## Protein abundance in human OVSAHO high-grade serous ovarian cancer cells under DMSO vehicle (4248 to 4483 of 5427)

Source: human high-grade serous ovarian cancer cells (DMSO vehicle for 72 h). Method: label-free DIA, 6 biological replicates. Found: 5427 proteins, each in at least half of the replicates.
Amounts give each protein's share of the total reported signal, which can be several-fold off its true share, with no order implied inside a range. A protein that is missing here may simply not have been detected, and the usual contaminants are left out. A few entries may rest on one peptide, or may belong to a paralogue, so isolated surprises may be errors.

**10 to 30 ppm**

| gene name | protein |
| --- | --- |
| AASS | Alpha-aminoadipic semialdehyde synthase, mitochondrial |
| ABCB7 | Iron-sulfur clusters transporter ABCB7, mitochondrial |
| ABCD1 | ATP-binding cassette sub-family D member 1 |
| ACBD6 | Acyl-CoA-binding domain-containing protein 6 |
| ADGRL2 | Adhesion G protein-coupled receptor L2 |
| AKAP13 | A-kinase anchor protein 13 |
| ALG3 | Dol-P-Man:Man(5)GlcNAc(2)-PP-Dol alpha-1,3-mannosyltransferase |
| ARHGAP12 | Rho GTPase-activating protein 12 |
| ARID4B | AT-rich interactive domain-containing protein 4B |
| ATG13 | Autophagy-related protein 13 |
| ATG5 | Autophagy protein 5 |
| ATP6V1C1 | V-type proton ATPase subunit C 1 |
| ATXN3 | Ataxin-3 |
| AURKB | Aurora kinase B |
| BCR | Breakpoint cluster region protein |
| BDH2 | Dehydrogenase/reductase SDR family member 6 |
| BORCS7 | BLOC-1-related complex subunit 7 |
| BRD7 | Bromodomain-containing protein 7 |
| BRD9 | Bromodomain-containing protein 9 |
| BRPF1 | Peregrin |
| BTAF1 | TATA-binding protein-associated factor 172 |
| BTBD8 | BTB/POZ domain-containing protein 8 |
| CA2 | Carbonic anhydrase 2 |
| CAB39 | Calcium-binding protein 39 |
| CDC20 | Cell division cycle protein 20 homolog |
| CDC42BPA | Serine/threonine-protein kinase MRCK alpha |
| CDK5RAP1 | Mitochondrial tRNA methylthiotransferase CDK5RAP1 |
| CDS2 | Phosphatidate cytidylyltransferase 2 |
| CENPC | Centromere protein C |
| CENPV | Centromere protein V |
| CHD8 | Chromodomain-helicase-DNA-binding protein 8 |
| CHEK2 | Serine/threonine-protein kinase Chk2 |
| CLMN | Calmin |
| COASY | Bifunctional coenzyme A synthase |
| COMMD4 | COMM domain-containing protein 4 |
| COX19 | Cytochrome c oxidase assembly protein COX19 |
| CPEB4 | Cytoplasmic polyadenylation element-binding protein 4 |
| DCAF7 | DDB1- and CUL4-associated factor 7 |
| DCTN5 | Dynactin subunit 5 |
| DEGS1 | Sphingolipid delta(4)-desaturase DES1 |
| DIMT1 | Dimethyladenosine transferase |
| DNAJC21 | DnaJ homolog subfamily C member 21 |
| DUS1L | tRNA-dihydrouridine(16/17) synthase [NAD(P)(+)]-like |
| DYNLT3 | Dynein light chain Tctex-type 3 |
| EDEM3 | ER degradation-enhancing alpha-mannosidase-like protein 3 |
| EIF4ENIF1 | Eukaryotic translation initiation factor 4E transporter |
| EML2 | Echinoderm microtubule-associated protein-like 2 |
| EPPK1 | Epiplakin |
| EXD2 | Exonuclease 3'-5' domain-containing protein 2 |
| FAM76B | Protein FAM76B |
| FBXO38 | F-box only protein 38 |
| FBXO7 | F-box only protein 7 |
| FDX2 | Ferredoxin-2, mitochondrial |
| FDXR | NADPH:adrenodoxin oxidoreductase, mitochondrial |
| FNBP4 | Formin-binding protein 4 |
| FOSL2 | Fos-related antigen 2 |
| GMPR | GMP reductase 1 |
| GPATCH8 | G patch domain-containing protein 8 |
| GRK2 | Beta-adrenergic receptor kinase 1 |
| GTF2E2 | Transcription initiation factor IIE subunit beta |
| GTPBP10 | GTP-binding protein 10 |
| HIRIP3 | HIRA-interacting protein 3 |
| IAH1 | Isoamyl acetate-hydrolyzing esterase 1 homolog |
| IMP4 | U3 small nucleolar ribonucleoprotein protein IMP4 |
| ITM2C | Integral membrane protein 2C |
| KIAA0319L | Dyslexia-associated protein KIAA0319-like protein |
| KIF21A | Kinesin-like protein KIF21A |
| KIF5C | Kinesin heavy chain isoform 5C |
| LRRC8C | Volume-regulated anion channel subunit LRRC8C |
| MACO1 | Macoilin |
| MAP7D3 | MAP7 domain-containing protein 3 |
| MAPK8 | Mitogen-activated protein kinase 8 |
| MAPKAPK2 | MAP kinase-activated protein kinase 2 |
| MBLAC2 | Acyl-coenzyme A thioesterase MBLAC2 |
| MCAT | Malonyl-CoA-acyl carrier protein transacylase, mitochondrial |
| MED21 | Mediator of RNA polymerase II transcription subunit 21 |
| METTL13 | eEF1A lysine and N-terminal methyltransferase |
| MFF | Mitochondrial fission factor |
| MICAL3 | [F-actin]-monooxygenase MICAL3 |
| MME | Neprilysin |
| MON2 | Protein MON2 homolog |
| MRPS35 | Small ribosomal subunit protein mS35 |
| MTERF3 | Transcription termination factor 3, mitochondrial |
| NAA25 | N-alpha-acetyltransferase 25, NatB auxiliary subunit |
| NAB2 | NGFI-A-binding protein 2 |
| NADK2 | NAD kinase 2, mitochondrial |
| NCAPD3 | Condensin-2 complex subunit D3 |
| NEPRO | Nucleolus and neural progenitor protein |
| NLE1 | Notchless protein homolog 1 |
| NME7 | Nucleoside diphosphate kinase homolog 7 |
| NOL3 | Nucleolar protein 3 |
| NSRP1 | Nuclear speckle splicing regulatory protein 1 |
| NT5DC2 | 5'-nucleotidase domain-containing protein 2 |
| NUBPL | Iron-sulfur cluster transfer protein NUBPL |
| NUDT16L1 | Tudor-interacting repair regulator protein |
| OARD1 | ADP-ribose glycohydrolase OARD1 |
| ORMDL2/ORMDL3/ORMDL1 | ORM1-like protein 2 |
| PAGR1 | PAXIP1-associated glutamate-rich protein 1 |
| PALS2 | Protein PALS2 |
| PDPR | Pyruvate dehydrogenase phosphatase regulatory subunit, mitochondrial |
| PELO | Protein pelota homolog |
| PGGT1B | Geranylgeranyl transferase type-1 subunit beta |
| PIAS2 | E3 SUMO-protein ligase PIAS2 |
| PIK3R4 | Phosphoinositide 3-kinase regulatory subunit 4 |
| PLCB4 | 1-phosphatidylinositol 4,5-bisphosphate phosphodiesterase beta-4 |
| PODXL2 | Podocalyxin-like protein 2 |
| POLA2 | DNA polymerase alpha subunit B |
| POU2F1 | POU domain, class 2, transcription factor 1 |
| PPFIBP1 | Liprin-beta-1 |
| PPOX | Protoporphyrinogen oxidase |
| PPP1R21 | Protein phosphatase 1 regulatory subunit 21 |
| PPP6R2 | Serine/threonine-protein phosphatase 6 regulatory subunit 2 |
| PWP2 | Periodic tryptophan protein 2 homolog |
| RAB11FIP5 | Rab11 family-interacting protein 5 |
| RAB5IF | GEL complex subunit OPTI |
| RANBP9 | Ran-binding protein 9 |
| REEP2 | Receptor expression-enhancing protein 2 |
| RNF213 | E3 ubiquitin-protein ligase RNF213 |
| RPP14 | Ribonuclease P protein subunit p14 |
| RPUSD3 | Mitochondrial mRNA pseudouridine synthase RPUSD3 |
| RSRC2 | Arginine/serine-rich coiled-coil protein 2 |
| RWDD1 | RWD domain-containing protein 1 |
| SCARF2 | Scavenger receptor class F member 2 |
| SCML2 | Sex comb on midleg-like protein 2 |
| SCOC | Short coiled-coil protein |
| SEC11A | Signal peptidase complex catalytic subunit SEC11A |
| SEMA3B | Semaphorin-3B |
| SERPING1 | Plasma protease C1 inhibitor |
| SETD1A | Histone-lysine N-methyltransferase SETD1A |
| SGPP1 | Sphingosine-1-phosphate phosphatase 1 |
| SGSH | N-sulphoglucosamine sulphohydrolase |
| SHISA4 | Protein shisa-4 |
| SKA1 | SKA complex subunit 1 |
| SLC39A10 | Zinc transporter ZIP10 |
| SMG8 | Nonsense-mediated mRNA decay factor SMG8 |
| SMYD5 | Protein-lysine N-trimethyltransferase SMYD5 |
| SNRNP27 | U4/U6.U5 small nuclear ribonucleoprotein 27 kDa protein |
| SP100 | Nuclear autoantigen Sp-100 |
| SPOUT1 | 28S rRNA (uridine-N(3))-methyltransferase |
| SRXN1 | Sulfiredoxin-1 |
| STX18 | Syntaxin-18 |
| SUZ12 | Polycomb protein SUZ12 |
| SYDE1 | Rho GTPase-activating protein SYDE1 |
| SYNPO | Synaptopodin |
| THSD4 | Thrombospondin type-1 domain-containing protein 4 |
| TIGAR | Fructose-2,6-bisphosphatase TIGAR |
| TIMM10B | Mitochondrial import inner membrane translocase subunit Tim10 B |
| TMEM11 | Transmembrane protein 11, mitochondrial |
| TMEM132A | Transmembrane protein 132A |
| TMEM177 | Transmembrane protein 177 |
| TPRN | Taperin |
| TRAPPC12 | Trafficking protein particle complex subunit 12 |
| TRIM2 | Tripartite motif-containing protein 2 |
| TRIM36 | E3 ubiquitin-protein ligase TRIM36 |
| TRIM44 | Tripartite motif-containing protein 44 |
| TSEN34 | tRNA-splicing endonuclease subunit Sen34 |
| TTC33 | Tetratricopeptide repeat protein 33 |
| UTP11 | Probable U3 small nucleolar RNA-associated protein 11 |
| UTP25 | U3 small nucleolar RNA-associated protein 25 homolog |
| VARS2 | Valine--tRNA ligase, mitochondrial |
| WDR3 | WD repeat-containing protein 3 |
| ZC3H13 | Zinc finger CCCH domain-containing protein 13 |
| ZFYVE16 | Zinc finger FYVE domain-containing protein 16 |
| ZGPAT | Zinc finger CCCH-type with G patch domain-containing protein |
| ZMYM2 | Zinc finger MYM-type protein 2 |
| ZMYND11 | Zinc finger MYND domain-containing protein 11 |
| ZNF280C | Zinc finger protein 280C |
| ZNF512B | Zinc finger protein 512B |
| ZNF706 | Zinc finger protein 706 |
| ZNG1B/ZNG1A | Zinc-regulated GTPase metalloprotein activator 1B |

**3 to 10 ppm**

| gene name | description |
| --- | --- |
| ACBD5 | Acyl-CoA-binding domain-containing protein 5 |
| AFG2A | ATPase family gene 2 protein homolog A |
| AGFG2 | Arf-GAP domain and FG repeat-containing protein 2 |
| AKAP9 | A-kinase anchor protein 9 |
| ALAD | Delta-aminolevulinic acid dehydratase |
| ANAPC1 | Anaphase-promoting complex subunit 1 |
| ARF6 | ADP-ribosylation factor 6 |
| ARFGEF2 | Brefeldin A-inhibited guanine nucleotide-exchange protein 2 |
| ASAH1 | Acid ceramidase |
| BPHL | Serine hydrolase BPHL |
| CAMLG | Guided entry of tail-anchored proteins factor CAMLG |
| CDK5RAP3 | CDK5 regulatory subunit-associated protein 3 |
| CHAF1B | Chromatin assembly factor 1 subunit B |
| CTCF | Transcriptional repressor CTCF |
| DNLZ | DNL-type zinc finger protein |
| DYRK1A | Dual specificity tyrosine-phosphorylation-regulated kinase 1A |
| EIPR1 | EARP and GARP complex-interacting protein 1 |
| ERLEC1 | Endoplasmic reticulum lectin 1 |
| FASTKD2 | FAST kinase domain-containing protein 2, mitochondrial |
| FLVCR1 | Choline/ethanolamine transporter FLVCR1 |
| FN3KRP | Ketosamine-3-kinase |
| FOXK2 | Forkhead box protein K2 |
| GAB2 | GRB2-associated-binding protein 2 |
| GCC2 | GRIP and coiled-coil domain-containing protein 2 |
| GTF3C1 | General transcription factor 3C polypeptide 1 |
| GTF3C5 | General transcription factor 3C polypeptide 5 |
| HAUS4 | HAUS augmin-like complex subunit 4 |
| HHIPL2 | HHIP-like protein 2 |
| HKDC1 | Hexokinase HKDC1 |
| ING3 | Inhibitor of growth protein 3 |
| KIF1C | Kinesin-like protein KIF1C |
| LPIN2 | Phosphatidate phosphatase LPIN2 |
| MED1 | Mediator of RNA polymerase II transcription subunit 1 |
| MED17 | Mediator of RNA polymerase II transcription subunit 17 |
| METTL16 | RNA N(6)-adenosine-methyltransferase METTL16 |
| MMTAG2 | Multiple myeloma tumor-associated protein 2 |
| MOB2 | MOB kinase activator 2 |
| NDE1 | Nuclear distribution protein nudE homolog 1 |
| NIPSNAP3A | Protein NipSnap homolog 3A |
| NMT2 | Glycylpeptide N-tetradecanoyltransferase 2 |
| NSMCE3 | Non-structural maintenance of chromosomes element 3 homolog |
| PARP14 | Protein mono-ADP-ribosyltransferase PARP14 |
| PLCG2 | 1-phosphatidylinositol 4,5-bisphosphate phosphodiesterase gamma-2 |
| PLS1 | Plastin-1 |
| POLR2J | DNA-directed RNA polymerase II subunit RPB11-a |
| PRKAB1 | 5'-AMP-activated protein kinase subunit beta-1 |
| PSRC1 | Proline/serine-rich coiled-coil protein 1 |
| PTPRS | Receptor-type tyrosine-protein phosphatase S |
| RBKS | Ribokinase |
| RBM7 | RNA-binding protein 7 |
| RNF126 | E3 ubiquitin-protein ligase RNF126 |
| SERINC1 | Serine incorporator 1 |
| SH3BP5L | SH3 domain-binding protein 5-like |
| SLC25A29 | Mitochondrial basic amino acids transporter |
| SLC30A6 | Zinc transporter 6 |
| SLC39A6 | Zinc transporter ZIP6 |
| SOS1 | Son of sevenless homolog 1 |
| TUBGCP3 | Gamma-tubulin complex component 3 |
| UBE2G1 | Ubiquitin-conjugating enzyme E2 G1 |
| UTP6 | U3 small nucleolar RNA-associated protein 6 homolog |
| VCPIP1 | Deubiquitinating protein VCPIP1 |
| VTI1A | Vesicle transport through interaction with t-SNAREs homolog 1A |
| WASHC5 | WASH complex subunit 5 |
| XAB2 | Pre-mRNA-splicing factor SYF1 |
| ZFAND6 | AN1-type zinc finger protein 6 |
| ZWILCH | Protein zwilch homolog |